**mov10b.1 (Putative helicase mov-10-B.1) in Danio rerio**

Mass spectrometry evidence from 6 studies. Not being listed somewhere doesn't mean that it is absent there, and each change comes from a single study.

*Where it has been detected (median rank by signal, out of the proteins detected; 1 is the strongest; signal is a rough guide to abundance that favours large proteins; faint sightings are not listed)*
* gut	#68 of 480 (1 study)
* gastrointestinal tract	#620 of 1700 (1 study)
* liver	#1200 of 5200 (1 study)
* PAC2 cells	#1500 of 6400 (1 study)
* ventricle	#2000 of 5000 (1 study)
* atrium	#2200 of 5300 (1 study)
* sperm	#2700 of 4700 (1 study)